== Proximity partners of the MAF short isoform (N-terminal BioID2) in human MCF7 breast cancer cells ==

MAF, a large-MAF family transcription factor, is amplified in a subset of breast cancers with a high risk of metastasis. The short MAF isoform was fused at its N-terminus to myc-tagged BioID2, a biotin ligase that tags nearby proteins, and expressed in MCF7 cells given biotin. Streptavidin-purified proteins were compared with those from cells expressing BioID2 alone.

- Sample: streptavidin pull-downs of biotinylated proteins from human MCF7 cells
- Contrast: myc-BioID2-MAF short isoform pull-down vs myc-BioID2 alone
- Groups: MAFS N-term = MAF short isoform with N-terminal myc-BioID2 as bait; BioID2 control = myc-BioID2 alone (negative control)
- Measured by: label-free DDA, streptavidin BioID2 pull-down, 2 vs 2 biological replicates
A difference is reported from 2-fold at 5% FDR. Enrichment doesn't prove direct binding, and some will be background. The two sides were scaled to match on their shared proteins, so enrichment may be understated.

Of 1537 proteins compared, 39 were enriched.

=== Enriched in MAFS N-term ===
- Transcription factor Maf (MAF); 480-fold, 2/2 agree, q=0.04
- Zinc finger protein 217 (ZNF217); 200-fold, 2/2 agree, q=0.01
- E1A-binding protein p400 (EP400); 86-fold, 2/2 agree, q=0.02
- Serine/threonine-protein kinase TAO1 (TAOK1); 78-fold, 2/2 agree, q=0.01
- Partitioning defective 3 homolog (PARD3); 74-fold, 2/2 agree, q=0.01
- Nuclear receptor corepressor 2 (NCOR2); 67-fold, 2/2 agree, q=0.01
- Ras-responsive element-binding protein 1 (RREB1); 35-fold, 2/2 agree, q=0.01
- Zinc finger transcription factor Trps1 (TRPS1); 31-fold, 2/2 agree, q=0.01
- Structural maintenance of chromosomes flexible hinge domain-containing protein 1 (SMCHD1); 29-fold, 2/2 agree, q=0.02
- REST corepressor 1 (RCOR1); 22-fold, 2/2 agree, q=0.02
- Nuclear receptor coactivator 3 (NCOA3); 20-fold, 2/2 agree, q=0.02
- Transcription termination factor 1 (TTF1); 19-fold, 2/2 agree, q=0.05
- Lysine-specific histone demethylase 1A (KDM1A); 19-fold, 2/2 agree, q=0.03
- Zinc fingers and homeoboxes protein 2 (ZHX2); 17-fold, 2/2 agree, q=0.02
- BRCA2-interacting transcriptional repressor EMSY (EMSY); 17-fold, 2/2 agree, q=0.03
- Transcription factor 20 (TCF20); 12-fold, 2/2 agree, q=0.03
- Protein Wiz (WIZ); 11-fold, 2/2 agree, q=0.04
- UDP-N-acetylglucosamine--peptide N-acetylglucosaminyltransferase 110 kDa subunit (OGT); 11-fold, 2/2 agree, q=0.02
- AT-rich interactive domain-containing protein 2 (ARID2); 10-fold, 2/2 agree, q=0.02
- Nuclear factor related to kappa-B-binding protein (NFRKB); 10-fold, 2/2 agree, q=0.04
- SWI/SNF-related matrix-associated actin-dependent regulator of chromatin subfamily D member 2 (SMARCD2); 10-fold, 2/2 agree, q=0.02
- Host cell factor 1 (HCFC1); 7.6-fold, 2/2 agree, q=0.04
- Mediator of RNA polymerase II transcription subunit 15 (MED15); 7.3-fold, 2/2 agree, q=0.04
- Zinc finger protein 687 (ZNF687); 7.2-fold, 2/2 agree, q=0.03
- Integrator complex subunit 1 (INTS1); 7-fold, 2/2 agree, q=0.05
- Protein polybromo-1 (PBRM1); 7-fold, 2/2 agree, q=0.04
- SWI/SNF-related matrix-associated actin-dependent regulator of chromatin subfamily A member 4 (SMARCA4); 6.9-fold, 2/2 agree, q=0.03
- Parafibromin (CDC73); 6.3-fold, 2/2 agree, q=0.05
- Metastasis-associated protein MTA1 (MTA1); 6.3-fold, 2/2 agree, q=0.05
- SWI/SNF complex subunit SMARCC1 (SMARCC1); 6.1-fold, 2/2 agree, q=0.05
- Histone acetyltransferase KAT5 (KAT5); 6.1-fold, 2/2 agree, q=0.04
- Chromodomain-helicase-DNA-binding protein 8 (CHD8); 6-fold, 2/2 agree, q=0.03
- Histone deacetylase 1 (HDAC1); 6-fold, 2/2 agree, q=0.04
- Signal recognition particle subunit SRP54 (SRP54); 5.8-fold, 2/2 agree, q=0.04
- Actin-like protein 6A (ACTL6A); 5.8-fold, 2/2 agree, q=0.04
- Nucleosome-remodeling factor subunit BPTF (BPTF); 4.8-fold, 2/2 agree, q=0.04
- Histone-binding protein RBBP7 (RBBP7); 4.5-fold, 2/2 agree, q=0.04
- Mitotic deacetylase-associated SANT domain protein (MIDEAS); 4.2-fold, 2/2 agree, q=0.05
- Zinc finger protein 512B (ZNF512B); 3.8-fold, 2/2 agree, q=0.05

Beyond the corepressor proteins KDM1A, RCOR1, ZNF217 and NCOR2, this bait enriches the NuRD subunit MTA1, the Mediator subunit MED15, the PAF complex component CDC73, and the HCFC1–OGT pair. The junctional polarity protein PARD3 is strongly enriched as well, which is unusual for a nuclear bait and may reflect proximity outside the nucleus.